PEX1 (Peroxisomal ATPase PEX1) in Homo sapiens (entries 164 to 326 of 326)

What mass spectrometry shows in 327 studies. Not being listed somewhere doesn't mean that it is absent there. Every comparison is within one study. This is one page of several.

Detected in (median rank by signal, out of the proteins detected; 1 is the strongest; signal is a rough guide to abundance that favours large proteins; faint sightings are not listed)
Calu-3 cells (Homo sapiens with Severe acute respiratory syndrome coronavirus 2) [rank 4700 of 7500 (2 studies, 4200 to 5200)]
MOLT-4 cells [rank 4200 of 6100 (1 study)]
Huh7 cells (Homo sapiens with Severe acute respiratory syndrome coronavirus 2) [rank 4700 of 7600 (1 study)]
OV81.2 cells [rank 4600 of 7200 (1 study)]
EBC-1 cells [rank 4600 of 7100 (1 study)]
foreskin fibroblasts [rank 4600 of 7200 (1 study)]
enteroids [rank 4300 of 6300 (1 study)]
gastric cancer cell lines [rank 4800 of 7500 (1 study)]
ovarian tumor [rank 4900 of 7700 (2 studies, 4200 to 5600)]
KM12 cells [rank 4600 of 6700 (1 study)]
Mast97 cells [rank 5300 of 8700 (1 study)]
T-REx-293 cells [rank 5400 of 8900 (1 study)]
glioma stem cells [rank 5200 of 8500 (2 studies, 4800 to 5700)]
PC-3 cells [rank 4700 of 6900 (3 studies, 3200 to 5200)]
COR-L24 cells [rank 5200 of 8500 (1 study)]
metastatic pancreatic ductal adenocarcinoma tumor [rank 4800 of 7000 (1 study)]
293T cells [rank 5000 of 7600 (1 study)]
ARPE-19 cells [rank 5200 of 8300 (1 study)]
colorectal tumor [rank 5200 of 8000 (2 studies, 4200 to 6100)]
293T cells (Homo sapiens with Severe acute respiratory syndrome coronavirus 2) [rank 5000 of 7600 (1 study)]
pancreatic tumor [rank 5000 of 7600 (1 study)]
skin organoid epidermis [rank 4900 of 7100 (1 study)]
KBM-7 cells [rank 5000 of 7500 (1 study)]
HFFF-TERT fibroblasts (Homo sapiens with human cytomegalovirus) [rank 5000 of 7300 (1 study)]
NCI-H2030 cells [rank 5200 of 7900 (1 study)]
U2OS cells [rank 5300 of 8000 (3 studies, 5000 to 5300)]
SK-MEL-2 cells [rank 5300 of 8000 (1 study)]
Calu-3 cells [rank 5100 of 7400 (2 studies, 5100 to 5200)]
iPSC-derived neurons [rank 5400 of 8100 (3 studies, 2500 to 5600)]
HMC3 cells [rank 5400 of 8200 (1 study)]
HMy2.C1R cells [rank 5400 of 7700 (1 study)]
KCNR cells [rank 5700 of 8700 (1 study)]
HFFF-TERT fibroblasts (Homo sapiens with Human betaherpesvirus 5) [rank 5400 of 7800 (1 study)]
MAST109 cells [rank 5800 of 8700 (1 study)]
lentoid bodies [rank 5900 of 8700 (1 study)]
SEM cells [rank 5700 of 8100 (1 study)]
KYSE-270 cells [rank 5800 of 8300 (1 study)]
Merkel cell carcinoma xenograft tumor (Homo sapiens with Mus musculus) [rank 6600 of 11000 (1 study)]

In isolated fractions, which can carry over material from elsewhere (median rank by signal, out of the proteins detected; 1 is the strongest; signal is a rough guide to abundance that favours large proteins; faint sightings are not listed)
HEK293T cells, SEC61b-positive ER membrane vesicles [rank 480 of 1700 (1 study)]
lung, extracellular vesicles [rank 540 of 1800 (1 study)]
HEK293 cells, polysome fractions 9-10 [rank 830 of 2900 (1 study)]
HEK293T cells, microsomes [rank 1300 of 5600 (1 study)]

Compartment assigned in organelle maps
peroxisome [HEK293 cells, iNeurons]
endoplasmic reticulum (UniProt gives cytoplasm and cytosol) [A549 cells]

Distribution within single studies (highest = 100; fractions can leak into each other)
SK-BR-3 cells 100, HCC70 cells 59, LCC2 cells 54, HCC1954 cells 53, down to HCC1569 cells 36
HCC1419 cells 100, T47D cells 64, CAL-51 cells 58, HCC38 cells 56, down to MDA-MB-157 cells 40
hepatocytes 100, Kupffer cells 10, liver sinusoidal endothelial cells 5, hepatic stellate cells 5
TT cells 100, SU.86.86 cells 72, COR-L24 cells 63, KYSE-270 cells 35
SK-BR-3 cells membranes 100, Caco-2 cells membranes 37, PNT2 cells membranes 17
induced pluripotent stem cells 100, HUVEC 35, iPSC-derived endothelial cells 28
stromal vascular fraction 100, white adipose tissue 78, adipocytes 46
HEK293T cells 100, RPE1 cells 85, HCT116 cells 66, U2OS cells 56
Panc 10.05 cells 100, AsPC-1 cells 74, SW1990 cells 33, PANC-1 cells 22, down to HPAC cells 18
fractions of HEK293T cells: REEP5-positive ER membrane vesicles 100, microsomes 43, whole 31
fractions of HEK293T cells: SEC61b-positive ER membrane vesicles 100, microsomes 61, whole 38

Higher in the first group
6 Gy irradiation (48 h) vs untreated, in PBRM1 knockout cells [human 1BR3-hTERT immortalized fibroblasts]: 1.4× (n=2)
22Rv1 prostate cancer cells vs benign RWPE-1 cells, both in MEM [human 22Rv1 prostate cancer cells vs human RWPE-1 benign prostate epithelial cells]: 2.5× (n=3)
ITM2B knockdown vs control [migrasomes purified from human 786-O renal carcinoma cells]: 1.8× (n=3)
bleomycin (60 ug/mL, 72 h) vs DMSO control [human A549 lung adenocarcinoma cells]: 1.5× (n=5)
osteogenic induction for 14 days vs growth medium (day 0), mock control cells [human ASC/TERT1 adipose-derived mesenchymal stem cells carrying an empty vector]: 2.3× (n=3)
EBV infection (4 days) vs uninfected [primary B cells isolated from human peripheral blood and cultured]: 1.6× (n=3)
EBV infection (7 days) vs uninfected [primary B cells isolated from human peripheral blood and cultured]: 1.3× (n=3)
triple-negative breast tumor vs matched adjacent non-tumor tissue [surgically resected breast tissue from patients with triple-negative breast cancer]: 1.8× (n=9)
polychromatophilic stage vs late basophilic stage [FACS-sorted erythroid cells from in vitro differentiation of human CD34+ hematopoietic stem and progenitor cells]: 1.7× (n=4)
orthochromatic stage vs polychromatophilic stage [FACS-sorted erythroid cells from in vitro differentiation of human CD34+ hematopoietic stem and progenitor cells]: 2.6× (n=4)
E326K GCase overexpression vs empty vector [human Flp-In T-REx HEK293 cells inducibly expressing V5-FLAG-tagged GCase or empty vector]: 1.3× (n=2)
ATP5MG-tFT vs ILE-Deg-tFT expression [human HEK293 Flp-In T-REx cells]: 1.7× (n=4)
iPSC 201B7 vs parental dermal fibroblasts [human induced pluripotent stem cells 201B7 vs human dermal fibroblasts HDF1388 in culture]: 2.2× (n=3)
MYLIP knockdown vs non-targeting control [lysosomes isolated by Lyso-IP from human K562 CRISPRi cells (total lysosomal extract)]: 4× (n=3)
ATP6V1E1 knockdown vs non-targeting control [lysosomes isolated by Lyso-IP from human K562 CRISPRi cells (total lysosomal extract)]: 3.1× (n=3)
hepatocellular carcinoma tumor vs adjacent non-tumor tissue [liver tissue from patients with hepatocellular carcinoma]: 2.4× (n=124)
hepatocellular carcinoma vs intrahepatic cholangiocarcinoma on normal liver [fresh-frozen tumour tissue from patients with liver or bile duct cancers]: 3.6× (n=6)
CL1-5 cell line vs CL1-0 cell line [membrane proteins from human lung adenocarcinoma cell lines]: 1.5× (n=3)
long-term estrogen-deprived (LTED) vs parental, both serum-starved and unstimulated [human MCF7 breast cancer cells]: 1.8× (n=3)
long-term estrogen-deprived (LTED) cells in their own estrogen-free medium vs parental cells in normal medium [human MCF7 breast cancer cells]: 2.8× (n=3)
long-term estrogen deprivation vs parental regular medium [human MCF7 breast cancer cells]: 2.7× (n=3)
radioresistant vs parental (radiosensitive) [human MDA-MB-231 triple-negative breast cancer cells]: 6.9× (n=3)
day 8 vs day 0 of neuronal induction, 2D culture [human ReNcell neural stem cells differentiated into neurons]: 1.6× (n=2)
day 18 vs day 0 of neuronal induction, 2D culture [human ReNcell neural stem cells differentiated into neurons]: 1.4× (n=2)
10 µM TBBPS vs DMSO (4 days) [in vitro differentiated human SGBS adipocytes]: 1.7× (n=4)
10 µM TCBPS vs DMSO (4 days) [in vitro differentiated human SGBS adipocytes]: 1.5× (n=4)
10 µM TBBPS vs DMSO (8 days) [in vitro differentiated human SGBS adipocytes]: 1.8× (n=4)
10 µM TCBPS vs DMSO (8 days) [in vitro differentiated human SGBS adipocytes]: 1.9× (n=4)
retinoic acid in 10% FBS for 6 days vs undifferentiated [human SH-SY5Y neuroblastoma cells]: 1.7× (n=3)
day 90 vs day 60 [intact dorsal forebrain-enriched telencephalic organoids grown from human H9 embryonic stem cells]: 1.4× (n=3)
PMA-differentiated M0 macrophages vs undifferentiated THP-1 monocytes [PMA-differentiated human THP-1 macrophages vs human THP-1 cells]: 1.7× (n=3)

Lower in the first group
DZNep vs vehicle, mock-infected [human A549-ACE2 cells]: 1.7× (n=4)
COVID-19 patients vs healthy controls [high-abundance-protein-depleted serum from adult humans]: 2.4× (n=7)
hESC-macrophage engraftment vs no macrophages, day 3 [engineered cardiac microtissues from human embryonic stem cell-derived cardiomyocytes and fibroblasts]: 2.2× (n=7)
day 25 vs day 0 of differentiation [human cerebral organoids derived from stem cells]: 1.3× (n=4)
day 43 vs day 0 of differentiation [human cerebral organoids derived from stem cells]: 1.6× (n=4)
day 70 vs day 0 of differentiation [human cerebral organoids derived from stem cells]: 1.8× (n=4)
day 120 vs day 0 of differentiation [human cerebral organoids derived from stem cells]: 2× (n=4)
cortical organoids (IDMA medium) vs undifferentiated iPSCs [10-week cortical organoids differentiated from human induced pluripotent stem cells vs human induced pluripotent stem cells (UCLiOO017-A-1 line)]: 2.9× (n=3)
cortical organoids (BrainPhys medium) vs undifferentiated iPSCs [10-week cortical organoids differentiated from human induced pluripotent stem cells vs human induced pluripotent stem cells (UCLiOO017-A-1 line)]: 2.6× (n=3)
CB039 (24 h) vs DMSO [human HCT-116 colon cancer cells]: 2.7× (n=4)
CB093 (24 h) vs DMSO [human HCT-116 colon cancer cells]: 2× (n=4)
DMAC1 knockout vs wild type [human HEK293T cells]: 1.8× (n=3)
follistatin vs untreated [human embryonic stem cell-derived skeletal muscle myotubes (GENEA016 line) differentiated in culture]: 1.8× (n=3)
dengue virus 2 infection vs mock, in empty-vector control cells [human Huh7.5 hepatoma cells transduced with lentivirus]: quantified only in control mock (n=5)
DMAG-17 (3 days) vs untreated [proliferative early-passage human IMR90 lung fibroblasts]: 3.3× (n=3)
day 4 vs day 0 of neuronal differentiation [H9 human embryonic stem cells differentiating into induced neurons by NGN2 induction]: 1.5× (n=2)
day 6 vs day 0 of neuronal differentiation [H9 human embryonic stem cells differentiating into induced neurons by NGN2 induction]: 1.6× (n=2)
day 8 vs day 0 of neuronal differentiation [H9 human embryonic stem cells differentiating into induced neurons by NGN2 induction]: 1.7× (n=2)
day 10 vs day 0 of neuronal differentiation [H9 human embryonic stem cells differentiating into induced neurons by NGN2 induction]: 1.6× (n=2)
day 12 vs day 0 of neuronal differentiation [H9 human embryonic stem cells differentiating into induced neurons by NGN2 induction]: 1.7× (n=2)
day 60 vs day 5 of maturation, cTnC D65A mutant [human iPSC-derived cardiomyocytes]: 3.1× (n=3)
iPSC-derived endothelial cells (day 21) vs undifferentiated iPSCs [human iPSC-derived endothelial cells vs human induced pluripotent stem cells]: 3.3× (n=3)
day 7 of neuronal differentiation vs undifferentiated iPSCs [human KOLF2.1J iPSCs differentiated into neurons in culture]: 1.7× (n=5)
day 10 of neuronal differentiation vs undifferentiated iPSCs [human KOLF2.1J iPSCs differentiated into neurons in culture]: 2.2× (n=5)
day 14 of neuronal differentiation vs undifferentiated iPSCs [human KOLF2.1J iPSCs differentiated into neurons in culture]: 2× (n=5)
day 21 of neuronal differentiation vs undifferentiated iPSCs [human KOLF2.1J iPSCs differentiated into neurons in culture]: 2× (n=5)
day 28 of neuronal differentiation vs undifferentiated iPSCs [human KOLF2.1J iPSCs differentiated into neurons in culture]: 1.6× (n=5)
day 4 of differentiation vs day 0 iPSCs [human Ff-I01 iPSCs differentiated into hepatocyte-like cells in 2D culture]: 1.9× (n=2)
day 7 of differentiation vs day 0 iPSCs [human Ff-I01 iPSCs differentiated into hepatocyte-like cells in 2D culture]: 1.8× (n=3)
day 9 of differentiation vs day 0 iPSCs [human Ff-I01 iPSCs differentiated into hepatocyte-like cells in 2D culture]: 1.8× (n=3)
day 11 of differentiation vs day 0 iPSCs [human Ff-I01 iPSCs differentiated into hepatocyte-like cells in 2D culture]: 2× (n=3)
radioresistant OE33R vs parental radiosensitive OE33P [human OE33 oesophageal adenocarcinoma cells]: 1.7× (n=4)
day 59 duct-like organoids vs day 13 pancreatic progenitors [pancreatic cells differentiated in vitro from human embryonic stem cell line HUES8]: 1.3× (n=3)
JNJ-64619178 plus indisulam (96 h) vs DMSO [human PSN1 pancreatic cancer cells]: 1.9× (n=8)
10 µM TBBPA vs DMSO (8 days) [in vitro differentiated human SGBS adipocytes]: 1.6× (n=4)
differentiated vs undifferentiated, wild type [human SH-SY5Y neuroblastoma cells]: 1.5× (n=3)
8 days vs 0 min of differentiation [human pluripotent stem cells differentiating into cerebral organoids]: 1.3× (n=4)

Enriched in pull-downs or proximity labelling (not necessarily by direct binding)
anti-PP4C vs IgG, control shRNA [immunoprecipitates from human 59M ovarian cancer cells]: quantified only in ctrl PP4C IP (n=3)
3xFLAG-AMBRA1 pull-down vs 3xFLAG alone [anti-FLAG pull-downs from human BT-12 atypical teratoid rhabdoid tumor cells]: 2.8× (n=5)
3xFLAG-AMBRA1 pull-down vs 3xFLAG alone, both with pevonedistat [anti-FLAG pull-downs from human CHLA-266 atypical teratoid rhabdoid tumor cells]: 2.9× (n=5)
RAF1-TurboID vs GFP-TurboID, both in full medium [streptavidin pull-downs of biotinylated proteins from human cells with doxycycline-inducible TurboID fusions]: 2.2× (n=3)
RAF1 K375M-TurboID vs GFP-TurboID, both in full medium [streptavidin pull-downs of biotinylated proteins from human cells with doxycycline-inducible TurboID fusions]: 2.1× (n=3)
RAF1 catalytic domain-TurboID vs GFP-TurboID, both in full medium [streptavidin pull-downs of biotinylated proteins from human cells with doxycycline-inducible TurboID fusions]: 2.5× (n=3)
RAF1 catalytic domain-TurboID vs GFP-TurboID, both amino acid starved for 30 min [streptavidin pull-downs of biotinylated proteins from human cells with doxycycline-inducible TurboID fusions]: 2.4× (n=3)
wild-type GCase pull-down vs empty vector control [anti-FLAG pull-downs from human Flp-In T-REx HEK293 cells inducibly expressing V5-FLAG-tagged GCase or empty vector]: 3.5× (n=2)
E326K GCase pull-down vs empty vector control [anti-FLAG pull-downs from human Flp-In T-REx HEK293 cells inducibly expressing V5-FLAG-tagged GCase or empty vector]: 4.2× (n=2)
L444P GCase pull-down vs empty vector control [anti-FLAG pull-downs from human Flp-In T-REx HEK293 cells inducibly expressing V5-FLAG-tagged GCase or empty vector]: 3.6× (n=2)
GFP-TRIB3 pull-down vs GFP alone [anti-GFP pull-downs from human HEK293T cells transiently expressing GFP-fusion proteins]: quantified only in TRIB3 WT (n=3)
GFP-TRIB3 N-terminal deletion pull-down vs GFP alone [anti-GFP pull-downs from human HEK293T cells transiently expressing GFP-fusion proteins]: quantified only in TRIB3 dN (n=3)
GFP-TRIB3 C-terminal deletion pull-down vs GFP alone [anti-GFP pull-downs from human HEK293T cells transiently expressing GFP-fusion proteins]: quantified only in TRIB3 dC (n=3)
APEX2-ULK1-K46I vs APEX2 alone, both tethered to mitochondria [APEX2 proximity-labelling streptavidin pull-downs from human U2OS Flp-In T-REx cells expressing mitochondria-anchored FRB-FIS1]: 5.6× (n=3)

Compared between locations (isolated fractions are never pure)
primary adipocytes vs stromal vascular fraction [Homo sapiens]: 2.1× lower (n=7)
membrane/organelle fraction vs cytosol, resting cells [Homo sapiens CD4+ T cells]: 3.5× higher (n=3)
fibroblasts vs iPSCs [Homo sapiens]: 1.4× lower (n=3)
foreskin fibroblasts vs H9 embryonic stem cells [Homo sapiens]: 1.7× lower (n=3)
foreskin fibroblasts vs HS980 embryonic stem cells [Homo sapiens]: 1.5× lower (n=3)
microsomes vs cell lysate [human HEK293T cells expressing cleavable epitope-tagged SEC61b]: 1.5× higher (n=3)
hepatic stellate cells vs hepatocytes [Homo sapiens]: 15× lower (n=3)
HUVECs vs iPSCs [Homo sapiens]: 2.8× lower (n=3)
liver sinusoidal endothelial cells vs hepatocytes [Homo sapiens]: 16× lower (n=3)

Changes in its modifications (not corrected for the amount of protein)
S1181 phosphorylation (O43933): 30 min anti-IgM stimulation vs unstimulated, both with DMSO solvent [human BL-2 Burkitt lymphoma cells]: 1.7× higher (n=2)
S1181 phosphorylation (O43933): LB-100 (4 µM, 12 h) vs untreated [human SW-480 colorectal adenocarcinoma cells]: 2.3× higher (n=4)
S1209 phosphorylation (O43933): 30 min anti-IgM stimulation vs unstimulated, both with DMSO solvent [human BL-2 Burkitt lymphoma cells]: 2.1× higher (n=2)
S1209 phosphorylation (O43933): 10% serum (10 min) vs untreated [human cardiac myocytes (HCM) in culture]: 1.5× higher (n=4)
S1209 phosphorylation (O43933): 10% serum (10 min) vs untreated [human DLD-1 cells]: 2× higher (n=4)
S1209 phosphorylation (O43933): 10% serum (10 min) vs untreated [human HaCaT cells]: 1.9× higher (n=4)
S1209 phosphorylation (O43933): 10% serum (10 min) vs untreated [human MIA PaCa-2 cells]: 1.6× higher (n=4)
S1209 phosphorylation (O43933): LB-100 (4 µM, 12 h) vs untreated [human SW-480 colorectal adenocarcinoma cells]: 1.6× higher (n=4)
S1211 phosphorylation (O43933): 10% serum (10 min) vs untreated [human DLD-1 cells]: 1.5× higher (n=4)
S1211 phosphorylation (O43933): monkeypox virus infection (24 h) vs mock [human foreskin fibroblast HFF-1 cells]: 2.8× higher (n=5)
S1211 phosphorylation (O43933): okadaic acid vs untreated [human retinal pigment epithelial cells]: 1.3× lower (n=3)
S1211 phosphorylation (O43933): DYRK1A(WT)-SFB overexpression vs parental [human RPE-1 retinal pigment epithelial cells]: 1.4× higher (n=4)
S1211 phosphorylation (O43933): 2 µM rosiglitazone vs solvent control [differentiated human SGBS adipocytes at day 12]: 2.4× higher (n=4)
S1211 phosphorylation (O43933): 4 days vs 0 min of differentiation [human pluripotent stem cells differentiating into cerebral organoids]: 1.8× lower (n=4)
S1211 phosphorylation (O43933): 8 days vs 0 min of differentiation [human pluripotent stem cells differentiating into cerebral organoids]: 2× lower (n=4)
S354 phosphorylation (O43933): 4 days vs 0 min of differentiation [human pluripotent stem cells differentiating into cerebral organoids]: 1.6× lower (n=4)
S354 phosphorylation (O43933): 8 days vs 0 min of differentiation [human pluripotent stem cells differentiating into cerebral organoids]: 1.4× lower (n=4)